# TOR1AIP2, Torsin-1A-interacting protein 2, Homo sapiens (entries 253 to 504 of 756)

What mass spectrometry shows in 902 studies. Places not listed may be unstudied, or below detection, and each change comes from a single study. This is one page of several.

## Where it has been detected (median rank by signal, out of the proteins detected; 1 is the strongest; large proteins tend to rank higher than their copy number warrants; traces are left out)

* glioblastoma stem cells  rank 1600 of 2900 (2 studies, 1100 to 2100)
* KGN cells  rank 1900 of 4100 (3 studies, 1700 to 2300)
* prostate cancer organoids  rank 2500 of 7100 (1 study)
* OCI-AML3 cells  rank 2200 of 5200 (2 studies, 1700 to 2600)
* HMC3 cells  rank 2700 of 8100 (2 studies, 2000 to 3400)
* Patu-T cells  rank 1600 of 2800 (1 study)
* H1299 cells  rank 2600 of 7500 (2 studies, 2100 to 3100)
* brain microvascular endothelial cells  rank 2100 of 4900 (5 studies, 1900 to 2400)
* hCMEC/D3 cells  rank 2200 of 5500 (2 studies, 1900 to 2600)
* teratoma  rank 1800 of 3400 (1 study)
* Kasumi-1 cells  rank 2200 of 5200 (2 studies, 2000 to 2400)
* HCT116 cells  rank 2300 of 5600 (30 studies, middle half 1800 to 2600)
* DKFZ-BT40 cells  rank 2300 of 5600 (1 study)
* cholangiocytes  rank 2600 of 7500 (1 study)
* monocyte-derived mature dendritic cells (Homo sapiens with Human alphaherpesvirus 2)  rank 1900 of 3900 (1 study)
* SW1990 cells  rank 2500 of 7000 (1 study)
* WM239A cells  rank 2600 of 7200 (1 study)
* U937 cells  rank 2300 of 5800 (5 studies, 1500 to 4400)
* A549 cells (Homo sapiens with Simian adenovirus Y25 with Severe acute respiratory syndrome coronavirus 2)  rank 2400 of 6400 (1 study)
* Capan-2 cells  rank 1900 of 3700 (2 studies, 1600 to 2200)
* EGI-1 cells  rank 2300 of 5800 (1 study)
* lung adenocarcinoma cells  rank 2600 of 7100 (2 studies, 1800 to 3400)
* HUVEC  rank 2700 of 7500 (4 studies, 1700 to 3900)
* THP-1 cells  rank 2400 of 5900 (10 studies, middle half 2000 to 2900)
* bone marrow plasma cells  rank 2400 of 5900 (1 study)
* ovarian clear cell carcinoma cells  rank 2400 of 6100 (1 study)
* MCF-7 cells  rank 2500 of 6600 (16 studies, middle half 2200 to 2900)
* A1847 cells  rank 2100 of 4400 (1 study)
* MelJuSo cells  rank 2200 of 5000 (2 studies, 1300 to 3100)
* THP-1 cells (Homo sapiens with Mycobacterium marinum)  rank 1700 of 3100 (1 study)
* iPSC-derived macrophages  rank 2100 of 4500 (4 studies, 1900 to 5000)
* pancreatic neuroendocrine neoplasm  rank 2600 of 7000 (1 study)
* mesenchymal stem cells  rank 2200 of 4800 (4 studies, 1800 to 3600)
* pancreatic cancer cells  rank 2500 of 6300 (3 studies, 1300 to 4300)
* HT-29 cells  rank 2800 of 8300 (4 studies, 2300 to 3000)
* NIH:OVCAR-3 cells  rank 2200 of 4900 (1 study)
* PC-3 cells  rank 2500 of 6600 (8 studies, middle half 2400 to 3000)
* blood platelets  rank 1900 of 3700 (2 studies, 1700 to 2100)
* Flp-In T-REx 293 cells  rank 2900 of 8300 (1 study)
* THP-1 macrophages  rank 2300 of 5500 (7 studies, 1400 to 3300)
* fibroblasts (Homo sapiens with Murine respirovirus)  rank 2700 of 7300 (1 study)
* SK-N-BE(2) cells  rank 2600 of 6600 (2 studies, 2300 to 2800)
* SCaBER cells  rank 2300 of 5400 (1 study)
* MDA-MB-468 cells  rank 2600 of 6700 (3 studies, 2000 to 2800)
* neuroepithelial stem cells  rank 1800 of 3200 (1 study)
* intrahepatic cholangiocarcinoma cell lines  rank 1600 of 2700 (1 study)
* blood  rank 1900 of 3400 (1 study)
* HEK293T cells  rank 2400 of 5800 (33 studies, middle half 1600 to 2900)
* HAP1 cells  rank 2700 of 7100 (10 studies, middle half 1800 to 3600)
* Caco-2 cells  rank 2300 of 5200 (3 studies, 2100 to 2600)
* COR-L24 cells  rank 2900 of 8500 (1 study)
* KM12SM cells  rank 2600 of 6700 (1 study)
* SNU-387 cells  rank 2500 of 6300 (2 studies, 2500 to 2600)
* SKM-1 cells  rank 2500 of 6000 (1 study)
* AsPC-1 cells  rank 2600 of 6700 (1 study)
* NB4 cells  rank 2500 of 6000 (1 study)
* H4 cells  rank 2300 of 5100 (1 study)
* SUIT-2 cells  rank 1600 of 2500 (1 study)
* liver  rank 2300 of 4900 (15 studies, middle half 1700 to 2800)
* NCI-H1568 cells  rank 2700 of 7200 (1 study)
* KURAMOCHI cells  rank 2300 of 5100 (1 study)
* C3A cells  rank 1900 of 3400 (1 study)
* A549 cells (Homo sapiens with Severe acute respiratory syndrome coronavirus 2)  rank 2000 of 3600 (3 studies, 1800 to 2000)
* gastric cancer cell lines  rank 2800 of 7500 (1 study)
* SD-1 cells  rank 2500 of 5700 (1 study)
* HFFF-TERT fibroblasts (Homo sapiens with human cytomegalovirus)  rank 2500 of 5800 (1 study)
* Ishikawa cells  rank 2400 of 5400 (2 studies, 2000 to 2800)
* blood outgrowth endothelial cells  rank 3000 of 8300 (1 study)
* colon submucosa/wall  rank 1800 of 3000 (1 study)
* SCC13 cells  rank 2200 of 4400 (1 study)
* T47D cells  rank 2500 of 5600 (5 studies, 1800 to 3100)
* A375R cells  rank 2500 of 5600 (1 study)
* NCH82 cells  rank 1700 of 2600 (1 study)
* embryonic stem cells  rank 3000 of 8100 (4 studies, 2700 to 3700)
* A549-hACE2 cells  rank 2700 of 6700 (1 study)
* N/TERT keratinocytes  rank 2300 of 4700 (1 study)
* MOLM-13 cells  rank 2900 of 7600 (2 studies, 2900 to 3000)
* induced pluripotent stem cells  rank 2900 of 7800 (12 studies, middle half 2500 to 4000)
* NCI-H2030 cells  rank 2500 of 5600 (2 studies)
* KM12C cells  rank 2700 of 6800 (1 study)
* HFF-1 cells (Homo sapiens with Monkeypox virus)  rank 1800 of 3000 (1 study)
* RPE1 cells  rank 2400 of 5100 (2 studies, 1400 to 3400)
* high-grade glioma  rank 2300 of 4600 (1 study)
* LPS141 cells  rank 2700 of 6600 (1 study)
* A-498 cells  rank 2900 of 7400 (1 study)
* ML-2 cells  rank 2600 of 5800 (1 study)
* SIG-M5 cells  rank 2600 of 5800 (1 study)
* bile duct  rank 2300 of 4600 (1 study)
* colon mucosa  rank 2200 of 4200 (1 study)
* endothelial cells  rank 2200 of 4300 (1 study)
* KG-1a cells  rank 2600 of 6000 (1 study)
* PL45 cells  rank 1700 of 2500 (1 study)
* aortic endothelial cells  rank 2700 of 6100 (2 studies, 1700 to 3700)
* HepG2 cells  rank 2900 of 7000 (16 studies, middle half 2200 to 3700)
* brain organoids (Homo sapiens with Oropouche virus)  rank 2500 of 5200 (1 study)
* HEL92.1.7 cells  rank 2600 of 5800 (1 study)
* A549-hACE2 cells (Homo sapiens with Severe acute respiratory syndrome coronavirus 2)  rank 2800 of 6700 (1 study)
* embryoid bodies  rank 2900 of 7200 (1 study)
* colorectal cancer organoids  rank 2700 of 6300 (2 studies, 2600 to 2900)
* pancreatic tumor  rank 3000 of 7600 (1 study)
* pluripotent stem cells  rank 2600 of 5600 (1 study)
* KG-1 cells  rank 2700 of 6000 (1 study)
* platelets  rank 2100 of 3500 (4 studies, 1500 to 2500)
* dental pulp stem cells  rank 2300 of 4400 (1 study)
* SK-N-BE(2) cells (Homo sapiens with Human alphaherpesvirus 3)  rank 2600 of 5600 (1 study)
* T cells  rank 2500 of 5100 (3 studies, 2300 to 3700)
* interventricular septum  rank 2600 of 5400 (1 study)
* SK-OV-3 cells  rank 2300 of 4400 (4 studies, 1000 to 3200)
* lentoid bodies  rank 3300 of 8700 (1 study)
* adrenal gland  rank 2800 of 6300 (3 studies, 2300 to 4900)
* Expi293F cells  rank 2100 of 3400 (1 study)
* Mast97 cells  rank 3300 of 8700 (1 study)
* RPMI-8226 cells  rank 2800 of 6200 (2 studies, 2600 to 3000)
* colorectal tumor  rank 3200 of 8000 (2 studies, 3000 to 3400)
* umbilical vein endothelial cells  rank 2700 of 5900 (3 studies, 1800 to 3300)
* low-grade serous ovarian cancer cells  rank 2100 of 3400 (1 study)
* CD4+ CAR-T cells  rank 2500 of 5100 (1 study)
* coronary artery endothelial cells  rank 2500 of 4800 (2 studies, 2000 to 2900)
* KBM-7 cells  rank 3100 of 7500 (1 study)
* Caco-2 cells (Homo sapiens with Severe acute respiratory syndrome coronavirus 2)  rank 2600 of 5200 (3 studies, 2300 to 2700)
* urothelial tumor cells  rank 2200 of 3700 (1 study)
* skeletal muscle myotubes  rank 2100 of 3600 (1 study)
* LS174T cells  rank 2800 of 6000 (1 study)
* OE33 cells  rank 2700 of 5500 (1 study)
* UPMM2 cells  rank 2000 of 3000 (1 study)
* ES-2 cells  rank 2500 of 4800 (1 study)
* cardiac endothelial cells  rank 3300 of 8400 (1 study)
* neutrophils  rank 2200 of 3800 (2 studies, 1700 to 2700)
* SK-MEL-239 cells  rank 2500 of 4700 (1 study)
* aortic valve  rank 2200 of 3800 (1 study)
* tumor pericytes  rank 2700 of 5600 (1 study)
* DAOY cells  rank 2800 of 5900 (2 studies, 2600 to 3000)
* bone marrow mesenchymal progenitor cells  rank 2100 of 3500 (1 study)
* RPTEC/TERT1 cells  rank 2300 of 4000 (1 study)
* cytotrophoblast progenitor cells  rank 2000 of 2900 (1 study)
* ECRF24 cells  rank 2100 of 3300 (1 study)
* muscle-tendon tissue  rank 2000 of 3000 (1 study)
* IGROV1 cells  rank 2600 of 5200 (1 study)
* head and neck squamous cell carcinoma tumor  rank 3500 of 9200 (1 study)
* H4 neuroglioma cells  rank 2200 of 3500 (1 study)
* T-REx-293 cells  rank 3100 of 7100 (2 studies, 2900 to 3300)
* MAST109 cells  rank 3500 of 8700 (1 study)
* adipose-derived stem cells  rank 2100 of 3100 (1 study)
* metastatic pancreatic ductal adenocarcinoma tumor  rank 3100 of 7000 (1 study)
* THP-1 cells (Homo sapiens with Semliki Forest virus)  rank 2600 of 4900 (1 study)
* liver endothelial cells  rank 3400 of 8400 (1 study)
* olfactory neuroepithelial cells  rank 2000 of 2900 (1 study)
* ovarian tumor  rank 3200 of 7300 (3 studies, 2600 to 3300)
* internal thoracic artery endothelial cells  rank 2000 of 3000 (1 study)
* THP-1 macrophages (Homo sapiens with Vaccinia virus)  rank 3200 of 7200 (1 study)
* lung microvascular endothelial cells  rank 2500 of 4600 (1 study)
* breast  rank 3200 of 7300 (1 study)
* JHOC-5 cells  rank 3100 of 6900 (2 studies)
* ileum  rank 2300 of 3500 (1 study)
* SaOS-2 cells  rank 2800 of 5400 (2 studies, 2600 to 2900)
* NLF cells  rank 2300 of 3600 (1 study)
* skin-derived mast cells  rank 2400 of 4100 (1 study)
* gingival fibroblasts (Homo sapiens with Human alphaherpesvirus 1)  rank 2700 of 5200 (1 study)
* MV4-11 cells  rank 3200 of 7000 (4 studies, 2700 to 3500)
* intestinal organoid monolayers (Homo sapiens with microbial community)  rank 3000 of 6300 (1 study)
* K562 cells  rank 3200 of 6900 (15 studies, middle half 2600 to 3700)
* iPSC-derived cardiomyocytes  rank 3100 of 6400 (4 studies, 2700 to 4300)
* Panc 10.05 cells  rank 2800 of 5500 (1 study)
* 451Lu cells  rank 2400 of 4000 (1 study)
* MEG-01 cells  rank 3300 of 7300 (2 studies, 3100 to 3400)
* differentiated neurons  rank 2200 of 3200 (1 study)
* hESC-derived organoids  rank 3300 of 7200 (1 study)
* SW620 cells  rank 3300 of 7300 (2 studies, 3200 to 3500)
* BEAS-2B cells  rank 2800 of 5200 (2 studies, 1600 to 4000)
* lung  rank 2800 of 5300 (4 studies, 2000 to 3300)
* OKF6/TERT1 cells  rank 2500 of 4100 (1 study)
* PLB-985 cells  rank 3000 of 5900 (1 study)
* HepAD38 cells  rank 2600 of 4400 (1 study)
* EA.hy926 cells  rank 3500 of 7900 (2 studies, 2600 to 4300)
* OCI-AML5 cells  rank 3000 of 5900 (1 study)
* testis  rank 3000 of 5700 (1 study)
* pancreatic islets  rank 2800 of 5200 (2 studies, 1900 to 3800)
* subcutaneous adipose tissue  rank 2700 of 4800 (2 studies, 2600 to 2800)
* iPSC-derived midbrain dopaminergic neurons  rank 3200 of 6800 (2 studies, 3100 to 3400)
* peripheral blood mononuclear cells  rank 3100 of 6100 (4 studies, 2400 to 3400)
* Ewing sarcoma xenograft tumors (Homo sapiens with Mus musculus)  rank 2900 of 5600 (1 study)
* SCC61 cells  rank 2300 of 3300 (1 study)
* PL-21 cells  rank 3000 of 5700 (1 study)
* NCI-H660 cells  rank 3900 of 9500 (1 study)
* LGG275 astrocytoma cells  rank 2900 of 5300 (1 study)
* luminal progenitor cells  rank 3000 of 5800 (1 study)
* EOL-1 cells  rank 3100 of 5900 (1 study)
* lung endothelial cells  rank 3700 of 8500 (1 study)
* cardiac fibroblasts  rank 2500 of 3900 (1 study)
* MUTZ-3 cells  rank 2600 of 4200 (1 study)
* pluripotent stem cell-derived neurons  rank 2600 of 4100 (1 study)
* pancreatic duct-like organoids  rank 2900 of 5200 (2 studies, 1700 to 4200)
* kidney endothelial cells  rank 3700 of 8500 (1 study)
* neuroblastoma cells  rank 2500 of 3800 (1 study)
* lung tumor  rank 3100 of 5900 (2 studies, 2200 to 4100)
* GP2d cells  rank 3200 of 6200 (1 study)
* KCNR cells  rank 3800 of 8700 (1 study)
* CD8+ CAR-T cells  rank 3300 of 6400 (1 study)
* kidney  rank 3000 of 5400 (2 studies, 2500 to 3600)
* Hep3B2.1-7 cells  rank 3300 of 6600 (1 study)
* double-positive cells  rank 3100 of 5800 (1 study)
* bronchoalveolar lavage fluid  rank 2800 of 4600 (1 study)
* KM12 cells  rank 2700 of 4300 (1 study)
* Jurkat cells  rank 3600 of 7500 (9 studies, middle half 3500 to 4000)
* breast tumor  rank 3100 of 5700 (2 studies, 1900 to 4400)
* neural progenitor cells  rank 3600 of 7300 (3 studies, 3000 to 4200)
* Flp-In 293 cells  rank 3700 of 7700 (1 study)
* brain endothelial cells  rank 3900 of 8500 (1 study)
* HK-2 cells (Homo sapiens with Severe acute respiratory syndrome coronavirus 2)  rank 2800 of 4300 (1 study)
* skin  rank 3000 of 5000 (2 studies, 2900 to 3100)
* HFF cells infected with parasites (Toxoplasma gondii with Homo sapiens)  rank 2700 of 4000 (1 study)
* NALM-6 cells  rank 3800 of 8100 (1 study)
* HL-60 cells  rank 3200 of 5700 (1 study)
* urothelial tumoroids  rank 2600 of 3800 (1 study)
* LNCaP cells  rank 3400 of 6100 (6 studies, 1500 to 4000)
* choroid plexus organoids  rank 3400 of 6300 (1 study)
* leukemic stem/progenitor cells  rank 3800 of 7800 (1 study)
* induced neurons  rank 3800 of 7600 (3 studies, 2300 to 4200)
* stem cell-derived cerebral organoids  rank 3200 of 5600 (1 study)
* retinal pigment epithelium  rank 3600 of 7100 (1 study)
* neurons  rank 3300 of 5800 (1 study)
* kidney organoids  rank 2800 of 4200 (1 study)
* CD4+ T cells  rank 3800 of 7700 (2 studies, 3600 to 4000)
* SUM159PT cells  rank 3200 of 5500 (3 studies, 2300 to 3900)
* glioblastoma cells  rank 3600 of 6800 (4 studies, 1900 to 4100)
* LNCaP AI cells  rank 3600 of 6700 (1 study)
* OVSAHO cells  rank 3100 of 5000 (1 study)
* colon cancer cells  rank 3400 of 6100 (1 study)
* left ventricle  rank 3400 of 6100 (2 studies, 3300 to 3500)
* NCI-H929 cells  rank 4000 of 8500 (1 study)
* craniopharyngioma  rank 3200 of 5300 (1 study)
* iPSC-derived neuronal cells  rank 3900 of 7600 (1 study)
* skin tumor  rank 3600 of 6500 (1 study)
* acute myeloid leukemia cells  rank 2900 of 4300 (1 study)
* patient-derived glioblastoma cells  rank 2800 of 4100 (1 study)
* AML cells  rank 3400 of 6000 (3 studies, 3000 to 3500)
* ME-1 cells  rank 3400 of 5800 (1 study)
* articular chondrocytes  rank 3800 of 7200 (1 study)
* heart  rank 2900 of 4200 (1 study)
* brain  rank 3100 of 4900 (2 studies, 2900 to 3300)
* colon goblet cells  rank 3700 of 6800 (1 study)
* right atrium  rank 3300 of 5300 (1 study)
* HaCaT cells (Homo sapiens with Human alphaherpesvirus 1)  rank 3400 of 5800 (1 study)
* lymphoma cell lines  rank 4300 of 9100 (1 study)
* left atrium  rank 3300 of 5300 (1 study)
* pleura  rank 3400 of 5500 (1 study)
* cancer cell lines  rank 3800 of 6900 (2 studies, 2700 to 4900)
* esophagus  rank 3500 of 5900 (2 studies, 3400 to 3700)
* jejunal enteroids  rank 3800 of 6700 (1 study)
* UM-UC-3 cells  rank 3300 of 5200 (1 study)
* telencephalic organoids  rank 3500 of 5900 (1 study)
* RC-K8 cells  rank 4100 of 7800 (1 study)